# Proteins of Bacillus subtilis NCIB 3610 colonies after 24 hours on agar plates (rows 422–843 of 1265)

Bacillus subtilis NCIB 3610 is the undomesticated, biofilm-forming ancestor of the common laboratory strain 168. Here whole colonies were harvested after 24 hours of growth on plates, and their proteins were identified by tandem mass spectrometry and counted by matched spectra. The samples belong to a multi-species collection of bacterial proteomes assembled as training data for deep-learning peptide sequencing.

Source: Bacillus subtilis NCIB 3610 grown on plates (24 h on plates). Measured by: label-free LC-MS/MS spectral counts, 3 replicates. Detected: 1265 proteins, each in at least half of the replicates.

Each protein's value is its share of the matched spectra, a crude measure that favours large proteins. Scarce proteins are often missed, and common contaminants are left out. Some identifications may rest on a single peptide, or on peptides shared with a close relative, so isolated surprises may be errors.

yisK (Oxaloacetate tautomerase YisK): 0.06%; yuxG (Uncharacterized oxidoreductase YuxG): 0.06%; murB (UDP-N-acetylenolpyruvoylglucosamine reductase): 0.06%; egsA (Glycerol-1-phosphate dehydrogenase [NAD(P)+]): 0.06%; hutI (Imidazolonepropionase): 0.06%; WP_003156472.1 (30S ribosomal protein S19): 0.06%; WP_003218346.1 (septation protein spoVG): 0.058%; WP_041952548.1 (spermidine synthase): 0.058%; spsA (Spore coat polysaccharide biosynthesis protein SpsA): 0.058%; galK (Galactokinase): 0.058%; WP_003244098.1 (NADPH-dependent oxidoreductase): 0.058%; ypgR (Uncharacterized protein YpgR): 0.058%; hemE (Uroporphyrinogen decarboxylase): 0.058%; yfnH (Probable glucose-1-phosphate cytidylyltransferase): 0.058%; yqhY (Uncharacterized protein YqhY): 0.058%.
oxdC (Oxalate decarboxylase OxdC): 0.058%; yfmT (Benzaldehyde dehydrogenase YfmT): 0.058%; yhxC (Uncharacterized oxidoreductase YhxC): 0.058%; yvcA (Putative lipoprotein YvcA): 0.058%; cinA (Putative competence-damage inducible protein): 0.058%; WP_003222303.1 (hypothetical protein): 0.058%; rplU (Large ribosomal subunit protein bL21): 0.058%; CCD30593.1: 0.058%; glmU (Bifunctional protein GlmU): 0.057%; ywhK (Protein YwhK): 0.057%; sspD (Small, acid-soluble spore protein D): 0.057%; polA (DNA polymerase I): 0.056%; ytcA (Putative UDP-glucose 6-dehydrogenase YtcA): 0.056%; ycnE (Putative monooxygenase YcnE): 0.056%; ctaD (Cytochrome c oxidase subunit 1): 0.056%.
rplM (Large ribosomal subunit protein uL13): 0.056%; rplT (Large ribosomal subunit protein bL20): 0.056%; ccpA (Catabolite control protein A): 0.056%; WP_004398708.1 (preprotein translocase subunit YajC): 0.056%; WP_003218316.1 (transition state regulator Abh): 0.056%; glyQ (Glycine--tRNA ligase alpha subunit): 0.056%; gabT (Probable 4-aminobutyrate aminotransferase): 0.056%; bslB (Probable biofilm-surface layer protein B): 0.056%; gyrA (DNA gyrase subunit A): 0.055%; rpmA (Large ribosomal subunit protein bL27): 0.055%; rpsK (Small ribosomal subunit protein uS11): 0.054%; ytlC (Uncharacterized ABC transporter ATP-binding protein YtlC): 0.054%; rpsL (Small ribosomal subunit protein uS12): 0.054%; WP_003225629.1 (cell cycle protein GpsB): 0.054%; nadK2 (NAD kinase 2): 0.054%.
hslO (33 kDa chaperonin): 0.054%; adhB (Uncharacterized zinc-type alcohol dehydrogenase-like protein AdhB): 0.054%; ribH (6,7-dimethyl-8-ribityllumazine synthase): 0.054%; glgP (Glycogen phosphorylase): 0.054%; WP_003228034.1 (peptide chain release factor 2): 0.054%; mhqA (Putative ring-cleaving dioxygenase MhqA): 0.054%; yqcF (Immunity protein YqcF): 0.054%; mmgC (Acyl-CoA dehydrogenase): 0.054%; qcrB (Menaquinol:cytochrome c reductase cytochrome b subunit): 0.054%; pdxK (Pyridoxine kinase): 0.053%; yhcB (Uncharacterized protein YhcB): 0.052%; ykwC (Uncharacterized oxidoreductase YkwC): 0.052%; WP_009968918.1 (aminotransferase A): 0.052%; cotT (Spore coat protein T): 0.052%; rpsI (Small ribosomal subunit protein uS9): 0.052%.
yesR (Unsaturated rhamnogalacturonyl hydrolase YesR): 0.052%; yvdP (Uncharacterized FAD-linked oxidoreductase YvdP): 0.052%; hisI (Histidine biosynthesis bifunctional protein HisIE): 0.052%; yodC (Putative NAD(P)H nitroreductase YodC): 0.052%; murC (UDP-N-acetylmuramate--L-alanine ligase): 0.052%; ywrJ (Uncharacterized protein YwrJ): 0.052%; azoR1 (FMN-dependent NADH:quinone oxidoreductase 1): 0.052%; ytdA (Putative UTP--glucose-1-phosphate uridylyltransferase): 0.052%; sigA (RNA polymerase sigma factor SigA): 0.052%; murQ (N-acetylmuramic acid 6-phosphate etherase): 0.052%; phoR (Alkaline phosphatase synthesis sensor protein PhoR): 0.052%; hom (Homoserine dehydrogenase): 0.051%; rsbRB (RsbT co-antagonist protein RsbRB): 0.05%; WP_003227944.1 (UTP--glucose-1-phosphate uridylyltransferase): 0.05%; fadF (Probable iron-sulfur-binding oxidoreductase FadF): 0.05%.
ygxA (Uncharacterized protein YgxA): 0.05%; speB (Agmatinase): 0.05%; argF (Ornithine carbamoyltransferase): 0.05%; cypD (Bifunctional cytochrome P450/NADPH--P450 reductase 1): 0.049%; sspL (Small, acid-soluble spore protein L): 0.049%; spoVS (Stage V sporulation protein S): 0.048%; WP_003156486.1 (50S ribosomal protein L24): 0.048%; pdp (Pyrimidine-nucleoside phosphorylase): 0.048%; nusG (Transcription termination/antitermination protein NusG): 0.048%; pyrH (Uridylate kinase): 0.048%; yxjF (Uncharacterized oxidoreductase YxjF): 0.048%; coaE (Dephospho-CoA kinase): 0.048%; purB (Adenylosuccinate lyase): 0.048%; WP_003229583.1 (nucleoside-triphosphate diphosphatase): 0.048%; fmt (Methionyl-tRNA formyltransferase): 0.048%.
hprK (HPr kinase/phosphorylase): 0.048%; yqfO (GTP cyclohydrolase 1 type 2 homolog): 0.047%; WP_004398797.1 (rhamnogalacturonyl hydrolase): 0.047%; cwlC (Sporulation-specific N-acetylmuramoyl-L-alanine amidase): 0.046%; cotW (Spore coat protein W): 0.046%; qcrC (Menaquinol:cytochrome c reductase cytochrome c subunit): 0.046%; gsaB (Glutamate-1-semialdehyde 2,1-aminomutase 2): 0.046%; suhB (Inositol-1-monophosphatase): 0.046%; WP_009968806.1 (hypothetical protein): 0.046%; WP_009967299.1 (polyketide synthase): 0.046%; yaaK (Nucleoid-associated protein YaaK): 0.046%; WP_003222413.1 (translation initiation factor IF-3): 0.046%; pheS (Phenylalanine--tRNA ligase alpha subunit): 0.046%; fra (Intracellular iron chaperone frataxin): 0.045%; cotSA (Spore coat protein SA): 0.044%.
liaI (Protein LiaI): 0.044%; resD (Transcriptional regulatory protein ResD): 0.044%; bglA (Aryl-phospho-beta-D-glucosidase BglA): 0.044%; WP_003243380.1 (hypothetical protein): 0.044%; yceD (General stress protein 16U): 0.044%; fabG (3-oxoacyl-[acyl-carrier-protein] reductase FabG): 0.044%; tagE (Poly(glycerol-phosphate) alpha-glucosyltransferase): 0.044%; WP_003244105.1 (bacteriophage SPP1 adsorption protein YueB): 0.044%; WP_003243237.1 (hypothetical protein): 0.044%; hmoA (Heme-degrading monooxygenase HmoA): 0.044%; gcvT (Aminomethyltransferase): 0.044%; ridA (2-iminobutanoate/2-iminopropanoate deaminase): 0.044%; ygaF (Peroxiredoxin Bcp): 0.043%; sspG (Small, acid-soluble spore protein G): 0.043%; coxA (Sporulation cortex protein CoxA): 0.042%.
yusG (Uncharacterized protein YusG): 0.042%; WP_003243372.1 (PTS N-acetylglucosamine EIICB component): 0.042%; sdhB (Succinate dehydrogenase iron-sulfur subunit): 0.042%; WP_003242585.1 (NAD(P)-dependent oxidoreductase): 0.042%; atpH (ATP synthase subunit delta): 0.042%; WP_003232278.1 (GTP-binding protein): 0.042%; ligA (DNA ligase): 0.042%; rplO (Large ribosomal subunit protein uL15): 0.042%; ytiB (Putative carbonic anhydrase YtiB): 0.042%; scoB (Probable succinyl-CoA:3-ketoacid coenzyme A transferase subunit B): 0.042%; argG (Argininosuccinate synthase): 0.042%; tdh (L-threonine 3-dehydrogenase): 0.042%; WP_004398654.1 (Intracellular exo-alpha-L-arabinofuranosidase 2): 0.042%; phoE (Uncharacterized phosphatase PhoE): 0.042%; gatC (Glutamyl-tRNA(Gln) amidotransferase subunit C): 0.042%.
spo0A (Stage 0 sporulation protein A): 0.042%; cccA (Cytochrome c-550): 0.042%; azr (FMN-dependent NADPH-azoreductase): 0.041%; ypeB (Sporulation protein YpeB): 0.041%; glnQ (Glutamine transport ATP-binding protein GlnQ): 0.04%; gpr (Germination protease): 0.04%; WP_003244662.1 (dipeptidase): 0.04%; folD (Bifunctional protein FolD): 0.04%; yurS (Uncharacterized protein YurS): 0.04%; hit (Protein hit): 0.04%; folE (GTP cyclohydrolase 1): 0.04%; ytpR (Putative tRNA-binding protein YtpR): 0.04%; gcvPB (Probable glycine dehydrogenase (decarboxylating) subunit 2): 0.04%; ywhB (2-hydroxymuconate tautomerase): 0.04%; map (Methionine aminopeptidase 1): 0.04%.
yesO (Putative ABC transporter substrate-binding protein YesO): 0.04%; yorD (SPbeta prophage-derived stress response protein SCP1): 0.039%; murE (UDP-N-acetylmuramoyl-L-alanyl-D-glutamate--2,6-diaminopimelate ligase): 0.039%; oxdD (Oxalate decarboxylase OxdD): 0.039%; ytxO (Uncharacterized protein YtxO): 0.038%; ykuJ (Uncharacterized protein YkuJ): 0.038%; yjdA (Uncharacterized oxidoreductase YjdA): 0.038%; rplP (Large ribosomal subunit protein uL16): 0.038%; rpsT (Small ribosomal subunit protein bS20): 0.038%; WP_003229618.1 (Lon protease 1): 0.038%; WP_009969074.1 (hypothetical protein): 0.038%; WP_003246210.1 (hypothetical protein): 0.038%; lysA (Diaminopimelate decarboxylase): 0.038%; gmk (Guanylate kinase): 0.038%; WP_009966988.1 (acetylornithine aminotransferase): 0.038%.
WP_009968093.1 (hypothetical protein): 0.038%; leuB (3-isopropylmalate dehydrogenase): 0.038%; glcK (Glucokinase): 0.038%; yhfF (Uncharacterized protein YhfF): 0.037%; msrA (Peptide methionine sulfoxide reductase MsrA): 0.036%; fabI (Enoyl-[acyl-carrier-protein] reductase [NADH] FabI): 0.036%; spoIIID (Stage III sporulation protein D): 0.036%; ctc (General stress protein Ctc): 0.036%; nrnB (Oligoribonuclease NrnB): 0.036%; qoxB (Quinol oxidase subunit 1): 0.036%; hisG (ATP phosphoribosyltransferase): 0.036%; yrdA (Uncharacterized protein YrdA): 0.036%; ywoC (Uncharacterized isochorismatase family protein YwoC): 0.036%; yqeY (Uncharacterized protein YqeY): 0.036%; iolB (5-deoxy-glucuronate isomerase): 0.036%.
mpr (Extracellular metalloprotease): 0.036%; rph (Ribonuclease PH): 0.036%; WP_004398740.1 (arginine transport ATP-binding protein ArtM): 0.036%; cutI (Copper-binding protein CutI): 0.036%; yfmM (Uncharacterized ABC transporter ATP-binding protein YfmM): 0.036%; rpoE (DNA-directed RNA polymerase subunit delta): 0.036%; rocG (Catabolic NAD-specific glutamate dehydrogenase RocG): 0.036%; cotF (Spore coat protein F): 0.035%; WP_003244468.1 (hypothetical protein): 0.034%; csgA (Sigma-G-dependent sporulation-specific SASP protein): 0.034%; yugI (General stress protein 13): 0.034%; rlbA (Probable ribosome maturation protein RlbA): 0.034%; yloB (Calcium-transporting ATPase): 0.034%; hisS (Histidine--tRNA ligase): 0.034%; brxC (Monothiol bacilliredoxin BrxC): 0.034%.
yvaG (Uncharacterized oxidoreductase YvaG): 0.034%; comA (Transcriptional regulatory protein ComA): 0.034%; WP_003245947.1 (SCO1 protein homolog): 0.034%; ydbP (Thioredoxin-like protein YdbP): 0.034%; uxuA (Mannonate dehydratase): 0.034%; iolD (3D-(3,5/4)-trihydroxycyclohexane-1,2-dione hydrolase): 0.034%; WP_003221952.1 (two-component system response regulator): 0.034%; buk (Probable butyrate kinase): 0.033%; degU (Transcriptional regulatory protein DegU): 0.032%; yyaL (Uncharacterized protein YyaL): 0.032%; rsfA (Prespore-specific transcriptional regulator RsfA): 0.032%; ytkA (Uncharacterized protein YtkA): 0.032%; nusA (Transcription termination/antitermination protein NusA): 0.032%; yunC (Uncharacterized protein YunC): 0.032%; ylxM (UPF0122 protein YlxM): 0.032%.
yodS (Probable coenzyme A transferase subunit alpha): 0.032%; WP_003245820.1 (deoxyuridine 5'-triphosphate nucleotidohydrolase): 0.032%; ssbA (Single-stranded DNA-binding protein A): 0.032%; yhcX (Probable hydrolase YhcX): 0.032%; zur (Zinc-specific metallo-regulatory protein): 0.032%; WP_032677459.1 (alkaline phosphatase): 0.032%; mhqD (Putative hydrolase MhqD): 0.032%; yhaX (Stress response protein YhaX): 0.032%; pncA (Uncharacterized isochorismatase family protein PncA): 0.032%; pksS (Polyketide biosynthesis cytochrome P450 PksS): 0.032%; clpQ (ATP-dependent protease subunit ClpQ): 0.032%; ykuS (UPF0180 protein YkuS): 0.031%; WP_009968948.1 (translocation-enhancing protein TepA): 0.031%; fruA (PTS system fructose-specific EIIABC component): 0.03%; WP_003156508.1 (translation initiation factor IF-1): 0.03%.
ywtE (5-amino-6-(5-phospho-D-ribitylamino)uracil phosphatase YwtE): 0.03%; hisD (Histidinol dehydrogenase): 0.03%; cdd (Cytidine deaminase): 0.03%; rnjB (Ribonuclease J2): 0.03%; fadH (Probable 2,4-dienoyl-CoA reductase [(2E)-enoyl-CoA-producing]): 0.03%; yvyD (Ribosome hibernation promotion factor): 0.03%; resC (Cytochrome c biogenesis protein ResC): 0.03%; WP_003243903.1 (RNase adaptor protein RapZ): 0.03%; ydaF (Putative ribosomal N-acetyltransferase YdaF): 0.029%; yfhD (Uncharacterized protein YfhD): 0.028%; yknX (Putative efflux system component YknX): 0.028%; nrnA (Bifunctional oligoribonuclease and PAP phosphatase NrnA): 0.028%; gapB (Glyceraldehyde-3-phosphate dehydrogenase 2): 0.028%; WP_003245188.1 (amidase): 0.028%; yqaP (Uncharacterized protein YqaP): 0.028%.
yoxD (Uncharacterized oxidoreductase YoxD): 0.028%; WP_003231379.1 (phosphoenolpyruvate synthase): 0.028%; hisC (Histidinol-phosphate aminotransferase): 0.028%; dacA (D-alanyl-D-alanine carboxypeptidase DacA): 0.028%; rplI (Large ribosomal subunit protein bL9): 0.028%; iolA (Malonate-semialdehyde dehydrogenase): 0.028%; leuC (3-isopropylmalate dehydratase large subunit): 0.028%; mccA (O-acetylserine dependent cystathionine beta-synthase): 0.028%; yjcQ (Uncharacterized protein YjcQ): 0.028%; tgl (Protein-glutamine gamma-glutamyltransferase): 0.028%; bacB (H2HPP isomerase): 0.028%; ftsZ (Cell division protein FtsZ): 0.027%; yfhS (Uncharacterized protein YfhS): 0.027%; sleB (Spore cortex-lytic enzyme): 0.026%; rsfS (Ribosomal silencing factor RsfS): 0.026%.
cotJC (Protein CotJC): 0.026%; tcyA (L-cystine-binding protein TcyA): 0.026%; spoIIAA (Anti-sigma F factor antagonist): 0.026%; WP_009967609.1 (chorismate synthase): 0.026%; WP_003245824.1 (transporter): 0.026%; yknW (Membrane protein YknW): 0.026%; sunI (Sublancin immunity protein SunI): 0.026%; aroE (Shikimate dehydrogenase (NADP(+))): 0.026%; yvdT (Uncharacterized HTH-type transcriptional regulator YvdT): 0.026%; ydjP (AB hydrolase superfamily protein YdjP): 0.026%; kduD (2-dehydro-3-deoxy-D-gluconate 5-dehydrogenase): 0.026%; yvrE (Putative sugar lactone lactonase YvrE): 0.026%; iolU (scyllo-inositol 2-dehydrogenase (NADP(+)) IolU): 0.026%; ytpP (Thioredoxin-like protein YtpP): 0.026%; ydaG (General stress protein 26): 0.026%.
ansA (L-asparaginase 1): 0.026%; ycsN (Uncharacterized oxidoreductase YcsN): 0.026%; yxeI (Penicillin V acylase): 0.026%; purA (Adenylosuccinate synthetase): 0.026%; csaA (Probable chaperone CsaA): 0.026%; WP_003243739.1 (hypothetical protein): 0.026%; ppaX (Pyrophosphatase PpaX): 0.026%; yuxO (Putative esterase ComA2): 0.026%; WP_003246650.1 (tartrate dehydrogenase): 0.026%; WP_003231821.1 (malonyl CoA-ACP transacylase): 0.026%; WP_009968968.1 (N-acetyltransferase): 0.026%; aprE (Subtilisin E): 0.026%; secDF (Protein translocase subunit SecDF): 0.026%; iolC (5-dehydro-2-deoxygluconokinase): 0.026%; WP_009967166.1 (CBS domain-containing protein): 0.024%.
ymaG (Uncharacterized protein YmaG): 0.024%; mreB (Cell shape-determining protein MreB): 0.024%; ytzL (Uncharacterized protein YtzL): 0.024%; murD (UDP-N-acetylmuramoylalanine--D-glutamate ligase): 0.024%; yjbC (Putative acetyltransferase YjbC): 0.024%; pfkA (ATP-dependent 6-phosphofructokinase): 0.024%; WP_003234685.1 (L-lactate dehydrogenase): 0.024%; gpsA (Glycerol-3-phosphate dehydrogenase [NAD(P)+]): 0.024%; yhfP (Putative quinone oxidoreductase YhfP): 0.024%; yfkK (UPF0435 protein YfkK): 0.024%; hisZ (ATP phosphoribosyltransferase regulatory subunit): 0.024%; cspC (Cold shock protein CspC): 0.024%; WP_004399052.1 (HDIG domain-containing protein): 0.024%; yrkL (Uncharacterized NAD(P)H oxidoreductase YrkL): 0.024%; disA (DNA integrity scanning protein DisA): 0.024%.
yycN (Uncharacterized N-acetyltransferase YycN): 0.024%; malP (PTS system maltose-specific EIICB component): 0.024%; oppB (Oligopeptide transport system permease protein OppB): 0.024%; WP_003232372.1 (molybdopterin molybdenumtransferase): 0.024%; gyrB (DNA gyrase subunit B): 0.024%; serC (Phosphoserine aminotransferase): 0.024%; hmoB (Heme-degrading monooxygenase HmoB): 0.024%; yfkO (Putative NAD(P)H nitroreductase YfkO): 0.024%; WP_003154310.1 (acyl carrier protein): 0.024%; comB (Probable 2-phosphosulfolactate phosphatase): 0.024%; AGQ21275.1 (unknown (plasmid)): 0.024%; ytcJ (Putative amidohydrolase YtcJ): 0.024%; tagU (Polyisoprenyl-teichoic acid--peptidoglycan teichoic acid transferase TagU): 0.024%; WP_003244926.1 (oxidoreductase): 0.024%; WP_009967247.1 (chemotaxis protein CheA): 0.024%.
mtnD (Acireductone dioxygenase): 0.024%; yhdN (Aldo-keto reductase YhdN): 0.024%; yvrD (Uncharacterized oxidoreductase YvrD): 0.024%; hisB (Imidazoleglycerol-phosphate dehydratase): 0.024%; yhdR (Putative aspartate aminotransferase YhdR): 0.024%; pcp (Pyrrolidone-carboxylate peptidase): 0.024%; yocH (Cell wall-binding protein YocH): 0.024%; WP_003244253.1 (mannose-6-phosphate isomerase): 0.024%; yjlC (Uncharacterized protein YjlC): 0.024%; yydB (Uncharacterized metallophosphoesterase-like protein YydB): 0.023%; yerA (Putative adenine deaminase YerA): 0.023%; cotX (Spore coat protein X): 0.022%; glpX (Fructose-1,6-bisphosphatase class 2): 0.022%; gerD (Spore germination protein GerD): 0.022%; WP_003151955.1 (hypothetical protein): 0.022%.
yozQ (Uncharacterized protein YozQ): 0.022%; WP_003245576.1 (hypothetical protein): 0.022%; yodN (Uncharacterized protein YodN): 0.022%; nagB (Glucosamine-6-phosphate deaminase 1): 0.022%; WP_004398986.1 (hydroxymethylbilane synthase): 0.022%; rplN (Large ribosomal subunit protein uL14): 0.022%; nagA (N-acetylglucosamine-6-phosphate deacetylase): 0.022%; aroB (3-dehydroquinate synthase): 0.022%; ytmB (Uncharacterized protein YtmB): 0.022%; WP_009967686.1 (dihydrolipoyl dehydrogenase): 0.022%; yndB (Uncharacterized protein YndB): 0.022%; yclF (Uncharacterized transporter YclF): 0.022%; yitU (5-amino-6-(5-phospho-D-ribitylamino)uracil phosphatase YitU): 0.022%; ohrB (Organic hydroperoxide resistance protein OhrB): 0.022%; leuD (3-isopropylmalate dehydratase small subunit): 0.022%.
yddK (Uncharacterized protein YddK): 0.022%; yxbA (Uncharacterized protein YxbA): 0.022%; hutG (Formimidoylglutamase): 0.022%; pbpC (Penicillin-binding protein 3): 0.022%; ycbJ (Uncharacterized protein YcbJ): 0.022%; yeeI (Probable transcriptional regulatory protein YeeI): 0.021%; plsX (Phosphate acyltransferase): 0.02%; hemL (Glutamate-1-semialdehyde 2,1-aminomutase): 0.02%; licB (Lichenan-specific phosphotransferase enzyme IIB component): 0.02%; mtnN (5'-methylthioadenosine/S-adenosylhomocysteine nucleosidase): 0.02%; ytwF (Putative sulfurtransferase YtwF): 0.02%; dnaA (Chromosomal replication initiator protein DnaA): 0.02%; fur (Ferric uptake regulation protein): 0.02%; ktrC (Ktr system potassium uptake protein C): 0.02%; yczJ (Uncharacterized protein YczJ): 0.02%.
aldY (Putative aldehyde dehydrogenase AldY): 0.02%; yhfI (Probable metallo-hydrolase YhfI): 0.02%; rpoZ (DNA-directed RNA polymerase subunit omega): 0.02%; proA (Gamma-glutamyl phosphate reductase): 0.02%; appF (Oligopeptide transport ATP-binding protein AppF): 0.02%; yuzM (Uncharacterized protein YuzM): 0.02%; WP_003243321.1 (rhamnogalacturonan acetylesterase): 0.02%; WP_003244728.1 (transition state regulator Abh): 0.02%; licA (Lichenan-specific phosphotransferase enzyme IIA component): 0.02%; yitK (Nucleotide-binding protein BSU11020): 0.02%; argH (Argininosuccinate lyase): 0.02%; nrdE (Ribonucleoside-diphosphate reductase subunit alpha): 0.02%; WP_003231920.1 (RIP metalloprotease RseP): 0.02%; resB (Cytochrome c biogenesis protein ResB): 0.02%; ysnB (Probable metallophosphoesterase YsnB): 0.02%.
WP_003244063.1 (N-acetyltransferase): 0.02%; ctpA (Carboxy-terminal processing protease CtpA): 0.02%; tgt (Queuine tRNA-ribosyltransferase): 0.02%; ctaE (Cytochrome c oxidase subunit 3): 0.02%; ytoQ (Uncharacterized protein YtoQ): 0.02%; splB (Spore photoproduct lyase): 0.019%, found in 2 of 3; tatAy (Sec-independent protein translocase protein TatAy): 0.018%; WP_009967358.1 (non-ribosomal peptide synthetase): 0.018%; yktA (UPF0223 protein YktA): 0.018%; hisA (1-(5-phosphoribosyl)-5-[(5-phosphoribosylamino)methylideneamino] imidazole-4-carboxamide isomerase): 0.018%; ypmA (Uncharacterized protein YpmA): 0.018%; ywrF (Uncharacterized protein YwrF): 0.018%; pyrR (Bifunctional protein PyrR): 0.018%; yqjZ (Uncharacterized protein YqjZ): 0.018%; fabD (Malonyl CoA-acyl carrier protein transacylase): 0.018%.
ecsA (ABC-type transporter ATP-binding protein EcsA): 0.018%; WP_003245303.1 (polyketide synthase): 0.018%; ABV89943.1 (chorismate mutase): 0.018%; WP_009966635.1 (hypothetical protein): 0.018%; WP_003244923.1 (1-phosphofructokinase): 0.018%; glgA (Glycogen synthase): 0.018%; WP_003230430.1 (aspartate ammonia-lyase): 0.018%; accA (Acetyl-coenzyme A carboxylase carboxyl transferase subunit alpha): 0.018%; WP_003243590.1 (oxidoreductase): 0.018%; ysmA (Uncharacterized protein YsmA): 0.018%; yqfL (Putative pyruvate, phosphate dikinase regulatory protein): 0.018%; ywlG (UPF0340 protein YwlG): 0.018%; ylaK (Protein PhoH2): 0.018%; WP_003229961.1 (6-phosphogluconate dehydrogenase): 0.018%; argC (N-acetyl-gamma-glutamyl-phosphate reductase): 0.018%.
ywqF (UDP-glucose 6-dehydrogenase YwqF): 0.018%; stoA (Sporulation thiol-disulfide oxidoreductase A): 0.018%; sat (Sulfate adenylyltransferase): 0.018%; WP_003229246.1 (pullulanase): 0.018%; est (Carboxylesterase): 0.018%; queF (NADPH-dependent 7-cyano-7-deazaguanine reductase): 0.018%; ymcA (Uncharacterized protein YmcA): 0.018%; yobK (Immunity protein YobK): 0.018%; yqiK (Uncharacterized protein YqiK): 0.018%; yhjR (Uncharacterized protein YhjR): 0.018%; WP_003232387.1 (LysR family transcriptional regulator): 0.018%; WP_003243944.1 (metal-dependent hydrolase): 0.018%; yitD (Phosphosulfolactate synthase): 0.018%; yuzD (Putative disulfide oxidoreductase YuzD): 0.018%; lipC (Spore germination lipase LipC): 0.016%.
yurQ (Uncharacterized protein YurQ): 0.016%; trmFO (Methylenetetrahydrofolate--tRNA-(uracil-5-)-methyltransferase TrmFO): 0.016%.